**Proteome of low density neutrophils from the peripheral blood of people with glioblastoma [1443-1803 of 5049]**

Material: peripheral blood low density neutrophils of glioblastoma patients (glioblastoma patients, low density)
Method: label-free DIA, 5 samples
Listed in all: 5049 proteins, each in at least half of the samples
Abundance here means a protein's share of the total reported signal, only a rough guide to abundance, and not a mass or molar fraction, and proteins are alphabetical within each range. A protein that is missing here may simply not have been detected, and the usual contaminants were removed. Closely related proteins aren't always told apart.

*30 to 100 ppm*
Symbol	Protein
ABHD14B	Putative protein-lysine deacylase ABHD14B
ABI1	Abl interactor 1
ACADS	Short-chain specific acyl-CoA dehydrogenase, mitochondrial
ACO1	Cytoplasmic aconitate hydratase
ACTL6A	Actin-like protein 6A
ACTR1A	Alpha-centractin
AGTPBP1	Cytosolic carboxypeptidase 1
AGTRAP	Type-1 angiotensin II receptor-associated protein
AHCTF1	Protein ELYS
AKR1B1	Aldo-keto reductase family 1 member B1
ALDH6A1	Methylmalonate-semialdehyde/malonate-semialdehyde dehydrogenase [acylating], mitochondrial
ANKFY1	Rabankyrin-5
ANO6	Anoctamin-6
AP1S2	AP-1 complex subunit sigma-2
AP2S1	AP-2 complex subunit sigma
AP3M1	AP-3 complex subunit mu-1
APOOL	MICOS complex subunit MIC27
ARAP3	Arf-GAP with Rho-GAP domain, ANK repeat and PH domain-containing protein 3
ARF6	ADP-ribosylation factor 6
ARHGAP15	Rho GTPase-activating protein 15
ARHGAP27	Rho GTPase-activating protein 27
ARHGEF18	Rho guanine nucleotide exchange factor 18
ARPC5L	Actin-related protein 2/3 complex subunit 5-like protein
ARSA	Arylsulfatase A
ASPH	Aspartyl/asparaginyl beta-hydroxylase
ATP1B3	Sodium/potassium-transporting ATPase subunit beta-3
ATP5PO	ATP synthase peripheral stalk subunit OSCP, mitochondrial
ATP6AP1	V-type proton ATPase subunit S1
ATP6V1H	V-type proton ATPase subunit H
BANF1	Barrier-to-autointegration factor
BAZ1A	Bromodomain adjacent to zinc finger domain protein 1A
BMX	Cytoplasmic tyrosine-protein kinase BMX
BRD4	Bromodomain-containing protein 4
BRI3BP	BRI3-binding protein
BUB3	Mitotic checkpoint protein BUB3
BZW1	eIF5-mimic protein 2
C1QBP	Complement component 1 Q subcomponent-binding protein, mitochondrial
CAB39L	Calcium-binding protein 39-like
CAPNS2	Calpain small subunit 2
CARHSP1	Calcium-regulated heat-stable protein 1
CASP10	Caspase-10
CASP3	Caspase-3
CASP4	Caspase-4
CBFB	Core-binding factor subunit beta
CD200R1	Cell surface glycoprotein CD200 receptor 1
CDC5L	Cell division cycle 5-like protein
CDIPT	CDP-diacylglycerol--inositol 3-phosphatidyltransferase
CDK11B	Cyclin-dependent kinase 11B
CDV3	Protein CDV3 homolog
CELF2	CUGBP Elav-like family member 2
CHMP1B	Charged multivesicular body protein 1b
CHMP2A	Charged multivesicular body protein 2a
CHMP4B	Charged multivesicular body protein 4b
CMPK1	UMP-CMP kinase
CNK3/IPCEF1/IPCEF1	CNK3/IPCEF1 fusion protein
CNP	2',3'-cyclic-nucleotide 3'-phosphodiesterase
CNPY2	Protein canopy homolog 2
COASY	Bifunctional coenzyme A synthase
COPS4	COP9 signalosome complex subunit 4
CORO1B	Coronin-1B
COX6B1	Cytochrome c oxidase subunit 6B1
COX6C	Cytochrome c oxidase subunit 6C
CPT2	Carnitine O-palmitoyltransferase 2, mitochondrial
CRYBG1	Beta/gamma crystallin domain-containing protein 1
CTPS2	CTP synthase 2
CXCR2	C-X-C chemokine receptor type 2
CXorf38	Uncharacterized protein CXorf38
CYBC1	Cytochrome b-245 chaperone 1
CYC1	Cytochrome c1, heme protein, mitochondrial
CZIB	CXXC motif containing zinc binding protein
DAGLB	Diacylglycerol lipase-beta
DAZAP1	DAZ-associated protein 1
DCXR	L-xylulose reductase
DDX19B	ATP-dependent RNA helicase DDX19B
DDX23	Probable ATP-dependent RNA helicase DDX23
DDX42	ATP-dependent RNA helicase DDX42
DECR1	2,4-dienoyl-CoA reductase [(3E)-enoyl-CoA-producing], mitochondrial
DERA	Deoxyribose-phosphate aldolase
DHCR7	7-dehydrocholesterol reductase
DMXL1	DmX-like protein 1
DNAJB1	DnaJ homolog subfamily B member 1
DNAJC5	DnaJ homolog subfamily C member 5
DNAJC8	DnaJ homolog subfamily C member 8
DPM1	Dolichol-phosphate mannosyltransferase subunit 1
DRG1	Developmentally-regulated GTP-binding protein 1
DSP	Desmoplakin
ECHDC1	Ethylmalonyl-CoA decarboxylase
ECHS1	Enoyl-CoA hydratase, mitochondrial
EEFSEC	Selenocysteine-specific elongation factor
EIF1AX	Eukaryotic translation initiation factor 1A, X-chromosomal
EIF2AK4	eIF-2-alpha kinase GCN2
EIF4E	Eukaryotic translation initiation factor 4E
ELOB	Elongin-B
ELOC	Elongin-C
ENGASE	Cytosolic endo-beta-N-acetylglucosaminidase
EPS15	Epidermal growth factor receptor substrate 15
EXOC3	Exocyst complex component 3
EXOC4	Exocyst complex component 4
EXOC5	Exocyst complex component 5
FBP1	Fructose-1,6-bisphosphatase 1
FCGR2A	Low affinity immunoglobulin gamma Fc region receptor II-a
FGD4	FYVE, RhoGEF and PH domain-containing protein 4
FGL2	Fibroleukin
FN3KRP	Ketosamine-3-kinase
FPR1	fMet-Leu-Phe receptor
FRYL	Protein furry homolog-like
FUCA1	Tissue alpha-L-fucosidase
GAA	Lysosomal alpha-glucosidase
GALNT1	Polypeptide N-acetylgalactosaminyltransferase 1
GAPVD1	GTPase-activating protein and VPS9 domain-containing protein 1
GAR1	H/ACA ribonucleoprotein complex subunit 1
GATD3	Glutamine amidotransferase-like class 1 domain-containing protein 3, mitochondrial
GBA1	Lysosomal acid glucosylceramidase
GET3	ATPase GET3
GFPT1	Glutamine--fructose-6-phosphate aminotransferase [isomerizing] 1
GLA	Alpha-galactosidase A
GLB1	Beta-galactosidase
GM2A	Ganglioside GM2 activator
GMPPA	Mannose-1-phosphate guanylyltransferase regulatory subunit alpha
GMPS	GMP synthase [glutamine-hydrolyzing]
GNA11	Guanine nucleotide-binding protein subunit alpha-11
GPCPD1	Glycerophosphocholine phosphodiesterase GPCPD1
GPS1	COP9 signalosome complex subunit 1
GSDMD	Gasdermin-D
GTPBP1	GTP-binding protein 1
HBB	Hemoglobin subunit beta
HDAC1	Histone deacetylase 1
HECTD3	E3 ubiquitin-protein ligase HECTD3
HIP1	Huntingtin-interacting protein 1
HLA-B	HLA class I histocompatibility antigen, B alpha chain
HLA-E	HLA class I histocompatibility antigen, alpha chain E
HNRNPA0	Heterogeneous nuclear ribonucleoprotein A0
HS1BP3	HCLS1-binding protein 3
HSPA4L	Heat shock 70 kDa protein 4L
HVCN1	Voltage-gated hydrogen channel 1
IFI35	Interferon-induced 35 kDa protein
IFITM3	Interferon-induced transmembrane protein 3
ILVBL	2-hydroxyacyl-CoA lyase 2
IPO7	Importin-7
IRAK3	Interleukin-1 receptor-associated kinase 3
IST1	IST1 homolog
ITPR2	Inositol 1,4,5-trisphosphate-gated calcium channel ITPR2
ITSN2	Intersectin-2
JAK1	Tyrosine-protein kinase JAK1
KHDRBS1	KH domain-containing, RNA-binding, signal transduction-associated protein 1
KLC1	Kinesin light chain 1
KLC4	Kinesin light chain 4
KRAS	GTPase KRas
LAMTOR1	Ragulator complex protein LAMTOR1
LAMTOR2	Ragulator complex protein LAMTOR2
LAMTOR3	Ragulator complex protein LAMTOR3
LANCL1	Glutathione S-transferase LANCL1
LGALS1	Galectin-1
LIG3	DNA ligase 3
LILRA3	Leukocyte immunoglobulin-like receptor subfamily A member 3
LILRA6	Leukocyte immunoglobulin-like receptor subfamily A member 6
LNPK	Endoplasmic reticulum junction formation protein lunapark
LRBA	Lipopolysaccharide-responsive and beige-like anchor protein
LRCH4	Leucine-rich repeat and calponin homology domain-containing protein 4
LRRFIP2	Leucine-rich repeat flightless-interacting protein 2
LSM14A	Protein LSM14 homolog A
LSM4	U6 snRNA-associated Sm-like protein LSm4
LSM6	U6 snRNA-associated Sm-like protein LSm6
LY75	Lymphocyte antigen 75
LYST	Lysosomal-trafficking regulator
MAP4K4	Mitogen-activated protein kinase kinase kinase kinase 4
MBNL1	Muscleblind-like protein 1
MCM5	DNA replication licensing factor MCM5
MECP2	Methyl-CpG-binding protein 2
MGLL	Monoglyceride lipase
MGST2	Microsomal glutathione S-transferase 2
MOB4	MOB-like protein phocein
MPST	3-mercaptopyruvate sulfurtransferase
MTMR10	Myotubularin-related protein 10
MTMR3	Phosphatidylinositol-3,5-bisphosphate 3-phosphatase MTMR3
MX2	Interferon-induced GTP-binding protein Mx2
MYG1	MYG1 exonuclease
NAA15	N-alpha-acetyltransferase 15, NatA auxiliary subunit
NACA	Nascent polypeptide-associated complex subunit alpha, muscle-specific form
NAP1L1	Nucleosome assembly protein 1-like 1
NCK1	SH2/SH3 adapter protein NCK1
NDUFA10	NADH dehydrogenase [ubiquinone] 1 alpha subcomplex subunit 10, mitochondrial
NDUFA9	NADH dehydrogenase [ubiquinone] 1 alpha subcomplex subunit 9, mitochondrial
NECAP2	Adaptin ear-binding coat-associated protein 2
NEDD4	E3 ubiquitin-protein ligase NEDD4
NEDD8	Ubiquitin-like protein NEDD8
NFKB2	Nuclear factor NF-kappa-B p100 subunit
NHLRC2	NHL repeat-containing protein 2
NIT1	Deaminated glutathione amidase
NOMO2	BOS complex subunit NOMO2
NRDC	Nardilysin
NRM	Nurim
NUDC	Nuclear migration protein nudC
NUDT16	U8 snoRNA-decapping enzyme
NUDT3	Diphosphoinositol polyphosphate phosphohydrolase 1
NUP160	Nuclear pore complex protein Nup160
NUP214	Nuclear pore complex protein Nup214
NUP50	Nuclear pore complex protein Nup50
NUP54	Nucleoporin p54
NUP85	Nuclear pore complex protein Nup85
OGA	Protein O-GlcNAcase
OSBP	Oxysterol-binding protein 1
PABPN1	Polyadenylate-binding protein 2
PAFAH1B3	Platelet-activating factor acetylhydrolase IB subunit alpha1
PAPSS1	Bifunctional 3'-phosphoadenosine 5'-phosphosulfate synthase 1
PARP1	Poly [ADP-ribose] polymerase 1
PAXX	Protein PAXX
PCYOX1	Prenylcysteine oxidase 1
PDHB	Pyruvate dehydrogenase E1 component subunit beta, mitochondrial
PDIA5	Protein disulfide-isomerase A5
PDLIM5	PDZ and LIM domain protein 5
PDPK1	3-phosphoinositide-dependent protein kinase 1
PDS5A	Sister chromatid cohesion protein PDS5 homolog A
PEF1	Peflin
PGM2L1	Glucose 1,6-bisphosphate synthase
PHKG2	Phosphorylase b kinase gamma catalytic chain, liver/testis isoform
PIGT	GPI-anchor transamidase component PIGT
PITPNA	Phosphatidylinositol transfer protein alpha isoform
PLEKHA2	Pleckstrin homology domain-containing family A member 2
PLP2	Proteolipid protein 2
PLPBP	Pyridoxal phosphate homeostasis protein
PMM2	Phosphomannomutase 2
POLR2A	DNA-directed RNA polymerase II subunit RPB1
PPID	Peptidyl-prolyl cis-trans isomerase D
PPP1CB	Serine/threonine-protein phosphatase PP1-beta catalytic subunit
PPP2R1B	Serine/threonine-protein phosphatase 2A 65 kDa regulatory subunit A beta isoform
PPP4C	Serine/threonine-protein phosphatase 4 catalytic subunit
PREB	Guanine nucleotide-exchange factor SEC12
PRMT5	Protein arginine N-methyltransferase 5
PRPF6	Pre-mRNA-processing factor 6
PRPS2	Ribose-phosphate pyrophosphokinase 2
PRPSAP1	Phosphoribosyl pyrophosphate synthase-associated protein 1
PSAT1	Phosphoserine aminotransferase
PSMB7	Proteasome subunit beta type-7
PSMD4	26S proteasome non-ATPase regulatory subunit 4
PSMD8	26S proteasome non-ATPase regulatory subunit 8
PTPN7	Tyrosine-protein phosphatase non-receptor type 7
PUF60	Poly(U)-binding-splicing factor PUF60
RAB13	Ras-related protein Rab-13
RAB19	Ras-related protein Rab-19
RAB3GAP1	Rab3 GTPase-activating protein catalytic subunit
RAB3GAP2	Rab3 GTPase-activating protein non-catalytic subunit
RABIF	Guanine nucleotide exchange factor MSS4
RABL6	Rab-like protein 6
RALGAPA2	Ral GTPase-activating protein subunit alpha-2
RALGAPB	Ral GTPase-activating protein subunit beta
RAP1GDS1	Rap1 GTPase-GDP dissociation stimulator 1
RBM12	RNA-binding protein 12
RECQL	ATP-dependent DNA helicase Q1
REEP5	Receptor expression-enhancing protein 5
RENBP	N-acylglucosamine 2-epimerase
RER1	Protein RER1
RHEB	GTP-binding protein Rheb
RIPK1	Receptor-interacting serine/threonine-protein kinase 1
RNPS1	RNA-binding protein with serine-rich domain 1
RPL14	Large ribosomal subunit protein eL14
RPL21	Large ribosomal subunit protein eL21
RPL23	Large ribosomal subunit protein uL14
RPL31	Large ribosomal subunit protein eL31
RPL8	Large ribosomal subunit protein uL2
RPL9	Large ribosomal subunit protein uL6
RPRD1B	Regulation of nuclear pre-mRNA domain-containing protein 1B
RPS10	Small ribosomal subunit protein eS10
RPS12	Small ribosomal subunit protein eS12
RPS17	Small ribosomal subunit protein eS17
RPS20	Small ribosomal subunit protein uS10
RPS23	Small ribosomal subunit protein uS12
SAMM50	Sorting and assembly machinery component 50 homolog
SAP18	Histone deacetylase complex subunit SAP18
SART3	Spliceosome associated factor 3, U4/U6 recycling protein
SCAMP2	Secretory carrier-associated membrane protein 2
SCRN2	Secernin-2
SDHB	Succinate dehydrogenase [ubiquinone] iron-sulfur subunit, mitochondrial
SEC23IP	SEC23-interacting protein
SEC24C	Protein transport protein Sec24C
SELENOT	Thioredoxin reductase-like selenoprotein T
SEMA4A	Semaphorin-4A
SEPSECS	O-phosphoseryl-tRNA(Sec) selenium transferase
SEPTIN2	Septin-2
SERBP1	SERPINE1 mRNA-binding protein 1
SERPINB9	Serpin B9
SF3A3	Splicing factor 3A subunit 3
SFSWAP	Splicing factor, suppressor of white-apricot homolog
SIGLEC5	Sialic acid-binding Ig-like lectin 5
SIGLEC9	Sialic acid-binding Ig-like lectin 9
SKIC3	Superkiller complex protein 3
SLC25A20	Mitochondrial carnitine/acylcarnitine carrier protein
SMARCA2	SWI/SNF-related matrix-associated actin-dependent regulator of chromatin subfamily A member 2
SMARCD2	SWI/SNF-related matrix-associated actin-dependent regulator of chromatin subfamily D member 2
SMDT1	Essential MCU regulator, mitochondrial
SMS	Spermine synthase
SNRPF	Small nuclear ribonucleoprotein F
SNU13	NHP2-like protein 1
SNX2	Sorting nexin-2
SNX5	Sorting nexin-5
SNX6	Sorting nexin-6
SORD	Sorbitol dehydrogenase
SPCS3	Signal peptidase complex subunit 3
SRGN	Serglycin
SRP72	Signal recognition particle subunit SRP72
SRPRB	Signal recognition particle receptor subunit beta
SSBP1	Single-stranded DNA-binding protein, mitochondrial
SSR4	Translocon-associated protein subunit delta
STK38	Serine/threonine-protein kinase 38
STRIP1	Striatin-interacting protein 1
SULT1B1	Sulfotransferase 1B1
SUMO1	Small ubiquitin-related modifier 1
SUPT6H	Transcription elongation factor SPT6
TAF1	Transcription initiation factor TFIID subunit 1
TANGO2	Transport and Golgi organization protein 2 homolog
TBC1D1	TBC1 domain family member 1
TBC1D15	TBC1 domain family member 15
TBC1D2B	TBC1 domain family member 2B
TBC1D5	TBC1 domain family member 5
TBCB	Tubulin-folding cofactor B
TECR	Very-long-chain enoyl-CoA reductase
TGFB1	Transforming growth factor beta-1 proprotein
TIMP2	Metalloproteinase inhibitor 2
TLE3	Transducin-like enhancer protein 3
TLR8	Toll-like receptor 8
TMCO1	Calcium load-activated calcium channel
TMED4	Transmembrane emp24 domain-containing protein 4
TMED7	Transmembrane emp24 domain-containing protein 7
TMEM109	Voltage-gated monoatomic cation channel TMEM109
TNFAIP2	Tumor necrosis factor alpha-induced protein 2
TNFAIP8L2	Tumor necrosis factor alpha-induced protein 8-like protein 2
TOR1A	Torsin-1A
TP53I3	Quinone oxidoreductase PIG3
TRA2B	Transformer-2 protein homolog beta
TRAPPC11	Trafficking protein particle complex subunit 11
TRIP12	E3 ubiquitin-protein ligase TRIP12
TRRAP	Transformation/transcription domain-associated protein
TSG101	Tumor susceptibility gene 101 protein
TSPAN14	Tetraspanin-14
TST	Thiosulfate sulfurtransferase
TTR	Transthyretin
TXNDC17	Thioredoxin domain-containing protein 17
TXNIP	Thioredoxin-interacting protein
UBA3	NEDD8-activating enzyme E1 catalytic subunit
UBASH3B	Ubiquitin-associated and SH3 domain-containing protein B
UFM1	Ubiquitin-fold modifier 1
UNC45A	Protein unc-45 homolog A
UPP1	Uridine phosphorylase 1
UQCRB	Cytochrome b-c1 complex subunit 7
UQCRFS1	Cytochrome b-c1 complex subunit Rieske, mitochondrial
USP39	Ubiquitin carboxyl-terminal hydrolase 39
USP47	Ubiquitin carboxyl-terminal hydrolase 47
VAC14	Protein VAC14 homolog
VAMP2	Vesicle-associated membrane protein 2
VPS13A	Intermembrane lipid transfer protein VPS13A
VPS33A	Vacuolar protein sorting-associated protein 33A
VPS33B	Vacuolar protein sorting-associated protein 33B
VPS41	Vacuolar protein sorting-associated protein 41 homolog
VPS52	Vacuolar protein sorting-associated protein 52 homolog
VSIR	V-type immunoglobulin domain-containing suppressor of T-cell activation
VTA1	Vacuolar protein sorting-associated protein VTA1 homolog
WASHC2C	WASH complex subunit 2C
WDR5	WD repeat-containing protein 5
WNK1	Serine/threonine-protein kinase WNK1
XRN2	5'-3' exoribonuclease 2
YBX1	Y-box-binding protein 1